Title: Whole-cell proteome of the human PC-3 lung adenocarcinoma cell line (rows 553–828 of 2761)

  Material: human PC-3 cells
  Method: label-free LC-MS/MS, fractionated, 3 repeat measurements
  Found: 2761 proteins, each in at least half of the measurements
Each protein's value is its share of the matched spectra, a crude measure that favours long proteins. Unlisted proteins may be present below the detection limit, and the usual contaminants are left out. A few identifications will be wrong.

UBXN7 (UBX domain-containing protein 7): 0.039%; PPP1R12A (Protein phosphatase 1 regulatory subunit 12A): 0.039%; G3BP2 (Ras GTPase-activating protein-binding protein 2): 0.039%; SEPTIN9 (Septin-9): 0.039%; HADHB (Trifunctional enzyme subunit beta, mitochondrial): 0.039%; SRSF4 (Serine/arginine-rich splicing factor 4): 0.039%; EIF2AK2 (Interferon-induced, double-stranded RNA-activated protein kinase): 0.039%; MAVS (Mitochondrial antiviral-signaling protein): 0.039%; TPD52L2 (Tumor protein D54): 0.039%; ECHS1 (Enoyl-CoA hydratase, mitochondrial): 0.039%.
PSMD13 (26S proteasome non-ATPase regulatory subunit 13): 0.039%; TUBB4B (Tubulin beta-4B chain): 0.039%; RAB2A (Ras-related protein Rab-2A): 0.039%; DSG2 (Desmoglein-2): 0.038%; LAMB1 (Laminin subunit beta-1): 0.038%; DLG1 (Disks large homolog 1): 0.038%; C1QBP (Complement component 1 Q subcomponent-binding protein, mitochondrial): 0.038%; HMGCS1 (Hydroxymethylglutaryl-CoA synthase, cytoplasmic): 0.038%; ACAT1 (Acetyl-CoA acetyltransferase, mitochondrial): 0.038%; NAA15 (N-alpha-acetyltransferase 15, NatA auxiliary subunit): 0.038%.
YWHAG (14-3-3 protein gamma): 0.038%; TMED10 (Transmembrane emp24 domain-containing protein 10): 0.038%; RALY (RNA-binding protein Raly): 0.038%; NAGK (N-acetyl-D-glucosamine kinase): 0.038%; PREP (Prolyl endopeptidase): 0.038%; HNRNPDL (Heterogeneous nuclear ribonucleoprotein D-like): 0.038%; CPSF6 (Cleavage and polyadenylation specificity factor subunit 6): 0.038%; CLINT1 (Clathrin interactor 1): 0.038%; MBOAT7 (Membrane-bound acylglycerophosphatidylinositol O-acyltransferase MBOAT7): 0.038%; SAE1 (SUMO-activating enzyme subunit 1): 0.038%.
TOR1AIP1 (Torsin-1A-interacting protein 1): 0.038%; AHSA1 (Activator of 90 kDa heat shock protein ATPase homolog 1): 0.037%; CYRIB (CYFIP-related Rac1 interactor B): 0.037%; H3C1 (Histone H3.1): 0.037%; PFKM (ATP-dependent 6-phosphofructokinase, muscle type): 0.037%; NUP210 (Nuclear pore membrane glycoprotein 210): 0.037%; THRAP3 (Thyroid hormone receptor-associated protein 3): 0.037%; CPT1A (Carnitine O-palmitoyltransferase 1, liver isoform): 0.037%; TNS3 (Tensin-3): 0.037%; PNN (Pinin): 0.037%.
FUS (RNA-binding protein FUS): 0.037%; PI4KA (Phosphatidylinositol 4-kinase alpha): 0.037%; PSMC2 (26S proteasome regulatory subunit 7): 0.037%; PPA2 (Inorganic pyrophosphatase 2, mitochondrial): 0.037%; STRAP (Serine-threonine kinase receptor-associated protein): 0.037%; ACAT2 (Acetyl-CoA acetyltransferase, cytosolic): 0.037%; SEPTIN2 (Septin-2): 0.037%; KTN1 (Kinectin): 0.037%; PSMD12 (26S proteasome non-ATPase regulatory subunit 12): 0.037%; NSDHL (Sterol-4-alpha-carboxylate 3-dehydrogenase, decarboxylating): 0.037%.
NAP1L4 (Nucleosome assembly protein 1-like 4): 0.037%; HNRNPAB (Heterogeneous nuclear ribonucleoprotein A/B): 0.036%; OLA1 (Obg-like ATPase 1): 0.036%; NCKAP1 (Nck-associated protein 1): 0.036%; ABCF3 (ATP-binding cassette sub-family F member 3): 0.036%; ZNF638 (Zinc finger protein 638): 0.036%; ACSL3 (Fatty acid CoA ligase Acsl3): 0.036%; MPP7 (MAGUK p55 subfamily member 7): 0.036%; NMT1 (Glycylpeptide N-tetradecanoyltransferase 1): 0.036%; SYNGR2 (Synaptogyrin-2): 0.036%.
ETFA (Electron transfer flavoprotein subunit alpha, mitochondrial): 0.036%; ACO1 (Cytoplasmic aconitate hydratase): 0.036%; SEC22B (Vesicle-trafficking protein SEC22b): 0.035%; PCYT1A (Choline-phosphate cytidylyltransferase A): 0.035%; GOLGA2 (Golgin subfamily A member 2): 0.035%; SF1 (Splicing factor 1): 0.035%; SRRT (Serrate RNA effector molecule homolog): 0.035%; DNM1L (Dynamin-1-like protein): 0.035%; ERMP1 (Endoplasmic reticulum metallopeptidase 1): 0.035%; XRN2 (5'-3' exoribonuclease 2): 0.035%.
MAPK3 (Mitogen-activated protein kinase 3): 0.035%; STOML2 (Stomatin-like protein 2, mitochondrial): 0.035%; MDC1 (Mediator of DNA damage checkpoint protein 1): 0.035%; CYBRD1 (Plasma membrane ascorbate-dependent reductase CYBRD1): 0.035%; GOT1 (Aspartate aminotransferase, cytoplasmic): 0.035%; PARK7 (Parkinson disease protein 7): 0.035%; CUL4B (Cullin-4B): 0.035%; RPL9 (Large ribosomal subunit protein uL6): 0.035%; PSMC5 (26S proteasome regulatory subunit 8): 0.035%; ANXA11 (Annexin A11): 0.035%.
RAB14 (Ras-related protein Rab-14): 0.035%; EMC1 (ER membrane protein complex subunit 1): 0.035%; RPS10 (Small ribosomal subunit protein eS10): 0.035%; EIF3D (Eukaryotic translation initiation factor 3 subunit D): 0.035%; COLGALT1 (Procollagen galactosyltransferase 1): 0.034%; NOLC1 (Nucleolar and coiled-body phosphoprotein 1): 0.034%; SMC2 (Structural maintenance of chromosomes protein 2): 0.034%; EWSR1 (RNA-binding protein EWS): 0.034%; RIF1 (Telomere-associated protein RIF1): 0.034%; MAPK1 (Mitogen-activated protein kinase 1): 0.034%.
ETFB (Electron transfer flavoprotein subunit beta): 0.034%; PSMB5 (Proteasome subunit beta type-5): 0.034%; UNC45A (Protein unc-45 homolog A): 0.034%; RRM1 (Ribonucleoside-diphosphate reductase large subunit): 0.034%; PBXIP1 (Pre-B-cell leukemia transcription factor-interacting protein 1): 0.034%; EIF3G (Eukaryotic translation initiation factor 3 subunit G): 0.034%; DST (Dystonin): 0.034%; MCCC1 (Methylcrotonoyl-CoA carboxylase subunit alpha, mitochondrial): 0.034%; ADAR (Double-stranded RNA-specific adenosine deaminase): 0.034%; ANXA4 (Annexin A4): 0.034%.
CLIC3 (Chloride intracellular channel protein 3): 0.034%; SF3A3 (Splicing factor 3A subunit 3): 0.033%; DDX42 (ATP-dependent RNA helicase DDX42): 0.033%; TPM3 (Tropomyosin alpha-3 chain): 0.033%; POLR2A (DNA-directed RNA polymerase II subunit RPB1): 0.033%; DDX6 (Probable ATP-dependent RNA helicase DDX6): 0.033%; EIF3I (Eukaryotic translation initiation factor 3 subunit I): 0.033%; SMARCC2 (SWI/SNF complex subunit SMARCC2): 0.033%; EIF2S3 (Eukaryotic translation initiation factor 2 subunit 3): 0.033%; TWF1 (Twinfilin-1): 0.033%.
TNPO1 (Transportin-1): 0.033%; XPO7 (Exportin-7): 0.033%; ATXN2L (Ataxin-2-like protein): 0.033%; ACSL1 (Long-chain-fatty-acid--CoA ligase 1): 0.033%; HACD3 (Very-long-chain (3R)-3-hydroxyacyl-CoA dehydratase 3): 0.033%; WFS1 (Wolframin): 0.033%; NANS (N-acetylneuraminate-9-phosphate synthase): 0.033%; UGDH (UDP-glucose 6-dehydrogenase): 0.033%; CAPZB (F-actin-capping protein subunit beta): 0.033%; SRP68 (Signal recognition particle subunit SRP68): 0.033%.
ATP6V1H (V-type proton ATPase subunit H): 0.033%; FARSA (Phenylalanine--tRNA ligase alpha subunit): 0.033%; RPS4X (Small ribosomal subunit protein eS4, X isoform): 0.033%; MACROH2A1 (Core histone macro-H2A.1): 0.033%; DHCR7 (7-dehydrocholesterol reductase): 0.033%; PEBP1 (Phosphatidylethanolamine-binding protein 1): 0.032%; DBNL (Drebrin-like protein): 0.032%; EPCAM (Epithelial cell adhesion molecule): 0.032%; FAM120A (Constitutive coactivator of PPAR-gamma-like protein 1): 0.032%; F11R (Junctional adhesion molecule A): 0.032%.
CUL3 (Cullin-3): 0.032%; PDLIM1 (PDZ and LIM domain protein 1): 0.032%; RPL7 (Large ribosomal subunit protein uL30): 0.032%; RO60 (RNA-binding protein RO60): 0.032%; TMOD3 (Tropomodulin-3): 0.032%; TOMM34 (Mitochondrial import receptor subunit TOM34): 0.032%; U2AF2 (Splicing factor U2AF 65 kDa subunit): 0.032%; CDV3 (Protein CDV3 homolog): 0.032%; BUB3 (Mitotic checkpoint protein BUB3): 0.032%; DDOST (Dolichyl-diphosphooligosaccharide--protein glycosyltransferase 48 kDa subunit): 0.032%.
TPM4 (Tropomyosin alpha-4 chain): 0.032%; HTT (Huntingtin): 0.032%; GDI1 (Rab GDP dissociation inhibitor alpha): 0.032%; ADK (Adenosine kinase): 0.032%; SMC4 (Structural maintenance of chromosomes protein 4): 0.032%; PRPF6 (Pre-mRNA-processing factor 6): 0.032%; RTCB (RNA-splicing ligase RtcB homolog): 0.032%; TMTC3 (Protein O-mannosyl-transferase TMTC3): 0.032%; PABPC4 (Polyadenylate-binding protein 4): 0.031%; RPL10A (Large ribosomal subunit protein uL1): 0.031%.
RPS8 (Small ribosomal subunit protein eS8): 0.031%; ZFR (Zinc finger RNA-binding protein): 0.031%; SFN (14-3-3 protein sigma): 0.031%; NAPA (Alpha-soluble NSF attachment protein): 0.031%; GNS (N-acetylglucosamine-6-sulfatase): 0.031%; SCAMP3 (Secretory carrier-associated membrane protein 3): 0.031%; REEP5 (Receptor expression-enhancing protein 5): 0.031%; EIF5A (Eukaryotic translation initiation factor 5A-1): 0.031%; PGM3 (Phosphoacetylglucosamine mutase): 0.031%; NDUFA10 (NADH dehydrogenase [ubiquinone] 1 alpha subcomplex subunit 10, mitochondrial): 0.031%.
CKMT1A (Creatine kinase U-type, mitochondrial): 0.031%; RAB21 (Ras-related protein Rab-21): 0.031%; PDS5A (Sister chromatid cohesion protein PDS5 homolog A): 0.031%; DYNC1I2 (Cytoplasmic dynein 1 intermediate chain 2): 0.031%; FMR1 (Fragile X messenger ribonucleoprotein 1): 0.031%; SMARCD2 (SWI/SNF-related matrix-associated actin-dependent regulator of chromatin subfamily D member 2): 0.031%; SRP72 (Signal recognition particle subunit SRP72): 0.03%; LEMD2 (LEM domain-containing protein 2): 0.03%; ILVBL (2-hydroxyacyl-CoA lyase 2): 0.03%; GIPC1 (PDZ domain-containing protein GIPC1): 0.03%.
SCEL (Sciellin): 0.03%; DDX46 (Probable ATP-dependent RNA helicase DDX46): 0.03%; MTOR (Serine/threonine-protein kinase mTOR): 0.03%; VPS26A (Vacuolar protein sorting-associated protein 26A): 0.03%; TARDBP (TAR DNA-binding protein 43): 0.03%; NDUFA9 (NADH dehydrogenase [ubiquinone] 1 alpha subcomplex subunit 9, mitochondrial): 0.03%; PLOD1 (Procollagen-lysine,2-oxoglutarate 5-dioxygenase 1): 0.03%; TXNL1 (Thioredoxin-like protein 1): 0.03%; MTHFD1L (Monofunctional C1-tetrahydrofolate synthase, mitochondrial): 0.03%; HP1BP3 (Heterochromatin protein 1-binding protein 3): 0.03%.
SLC25A1 (Tricarboxylate transport protein, mitochondrial): 0.03%; PRPF31 (U4/U6 small nuclear ribonucleoprotein Prp31): 0.03%; ELAVL1 (ELAV-like protein 1): 0.03%; RFC4 (Replication factor C subunit 4): 0.03%; GBA1 (Lysosomal acid glucosylceramidase): 0.03%; MTREX (Exosome RNA helicase MTR4): 0.03%; SNX1 (Sorting nexin-1): 0.03%; OXSR1 (Serine/threonine-protein kinase OSR1): 0.03%; TMEM214 (Transmembrane protein 214): 0.03%; AKR1A1 (Aldo-keto reductase family 1 member A1): 0.029%.
PSMA2 (Proteasome subunit alpha type-2): 0.029%; ATP6V1B2 (V-type proton ATPase subunit B, brain isoform): 0.029%; PKP2 (Plakophilin-2): 0.029%; ARFGEF1 (Brefeldin A-inhibited guanine nucleotide-exchange protein 1): 0.029%; MPRIP (Myosin phosphatase Rho-interacting protein): 0.029%; CAPZA1 (F-actin-capping protein subunit alpha-1): 0.029%; PRDX2 (Peroxiredoxin-2): 0.029%; GSPT1 (Eukaryotic peptide chain release factor GTP-binding subunit ERF3A): 0.029%; PSMD7 (26S proteasome non-ATPase regulatory subunit 7): 0.029%; MYL12A (Myosin regulatory light chain 12A): 0.029%.
ABCF1 (ATP-binding cassette sub-family F member 1): 0.029%; NELFB (Negative elongation factor B): 0.029%; NRBP1 (Nuclear receptor-binding protein): 0.029%; EHD2 (EH domain-containing protein 2): 0.029%; PDCD4 (Programmed cell death protein 4): 0.029%; CDK1 (Cyclin-dependent kinase 1): 0.029%; RIC8A (Chaperone Ric-8A): 0.029%; PPME1 (Protein phosphatase methylesterase 1): 0.029%; HIBADH (3-hydroxyisobutyrate dehydrogenase, mitochondrial): 0.029%; ZMPSTE24 (CAAX prenyl protease 1 homolog): 0.029%.
NME2 (Nucleoside diphosphate kinase B): 0.029%; EIF3M (Eukaryotic translation initiation factor 3 subunit M): 0.029%; ATP5PD (ATP synthase peripheral stalk subunit d, mitochondrial): 0.029%; EIF3E (Eukaryotic translation initiation factor 3 subunit E): 0.028%; OTUB1 (Ubiquitin thioesterase OTUB1): 0.028%; STRN (Striatin): 0.028%; CTPS1 (CTP synthase 1): 0.028%; SNTB1 (Beta-1-syntrophin): 0.028%; ZNF185 (Zinc finger protein 185): 0.028%; LSS (Lanosterol synthase): 0.028%.
PLEKHG4B (Pleckstrin homology domain-containing family G member 4B): 0.028%; PTPN11 (Tyrosine-protein phosphatase non-receptor type 11): 0.028%; EXOC4 (Exocyst complex component 4): 0.028%; EEF1B2 (Elongation factor 1-beta): 0.028%; SETD3 (Actin-histidine N-methyltransferase): 0.028%; NUP107 (Nuclear pore complex protein Nup107): 0.028%; TOMM70 (Mitochondrial import receptor subunit TOM70): 0.028%; TFG (Protein TFG): 0.028%; MTA2 (Metastasis-associated protein MTA2): 0.028%; PRPF19 (Pre-mRNA-processing factor 19): 0.028%.
CPNE1 (Copine-1): 0.028%; ATP5PB (ATP synthase peripheral stalk subunit b, mitochondrial): 0.028%; SEC61A1 (Protein transport protein Sec61 subunit alpha isoform 1): 0.028%; RAB5A (Ras-related protein Rab-5A): 0.028%; HNRNPH1 (Heterogeneous nuclear ribonucleoprotein H): 0.028%; RPL18 (Large ribosomal subunit protein eL18): 0.028%; ATP5F1C (ATP synthase F(1) complex subunit gamma, mitochondrial): 0.028%; MMS19 (MMS19 nucleotide excision repair protein homolog): 0.028%; GRHPR (Glyoxylate reductase/hydroxypyruvate reductase): 0.027%; TOP2A (DNA topoisomerase 2-alpha): 0.027%.
SLC4A1AP (Kanadaptin): 0.027%; POF1B (Protein POF1B): 0.027%; NPLOC4 (Nuclear protein localization protein 4 homolog): 0.027%; PRDX4 (Peroxiredoxin-4): 0.027%; SF3A2 (Splicing factor 3A subunit 2): 0.027%; LPP (Lipoma-preferred partner): 0.027%; CDK5RAP3 (CDK5 regulatory subunit-associated protein 3): 0.027%; THBS1 (Thrombospondin-1): 0.027%; KIAA1217 (Sickle tail protein homolog): 0.027%; AFDN (Afadin): 0.027%.
SNRNP70 (U1 small nuclear ribonucleoprotein 70 kDa): 0.027%; PCBP2 (Poly(rC)-binding protein 2): 0.027%; NACA (Nascent polypeptide-associated complex subunit alpha, muscle-specific form): 0.027%; PDXK (Pyridoxal kinase): 0.027%; SEPTIN7 (Septin-7): 0.027%; PDHB (Pyruvate dehydrogenase E1 component subunit beta, mitochondrial): 0.027%; NUP93 (Nuclear pore complex protein Nup93): 0.027%; PSMC3 (26S proteasome regulatory subunit 6A): 0.027%; MACF1 (Microtubule-actin cross-linking factor 1, isoforms 1/2/3/4/5): 0.027%; PTMA (Prothymosin alpha): 0.027%.
GGH (Gamma-glutamyl hydrolase): 0.027%; SRPRB (Signal recognition particle receptor subunit beta): 0.027%; FKBP10 (Peptidyl-prolyl cis-trans isomerase FKBP10): 0.026%; PPP5C (Serine/threonine-protein phosphatase 5): 0.026%; METAP2 (Methionine aminopeptidase 2): 0.026%; SNW1 (SNW domain-containing protein 1): 0.026%; MOV10 (Helicase MOV-10): 0.026%; PYGB (Glycogen phosphorylase, brain form): 0.026%; STK3 (Serine/threonine-protein kinase 3): 0.026%; ANLN (Anillin): 0.026%.
FDPS (Farnesyl pyrophosphate synthase): 0.026%; RPL13A (Large ribosomal subunit protein uL13): 0.026%; ITGB4 (Integrin beta-4): 0.026%; ETF1 (Eukaryotic peptide chain release factor subunit 1): 0.026%; SSRP1 (FACT complex subunit SSRP1): 0.026%; RUVBL2 (RuvB-like 2): 0.026%.